Clostridioides difficile CD630_10080, S1 rna binding domain protein

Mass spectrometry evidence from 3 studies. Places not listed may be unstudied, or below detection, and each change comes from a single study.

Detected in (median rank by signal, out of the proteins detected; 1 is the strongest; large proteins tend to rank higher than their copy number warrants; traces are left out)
- cultured cells — no. 690 of 1700 (2 studies, 520 to 850)
- cultured cells (Clostridioides difficile with Agathobacter rectalis) — no. 850 of 1700 (1 study)

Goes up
- spores vs vegetative cells — spores of Clostridioides difficile 630 vs vegetative cells of Clostridioides difficile 630 grown in culture — 2.8x (n=3)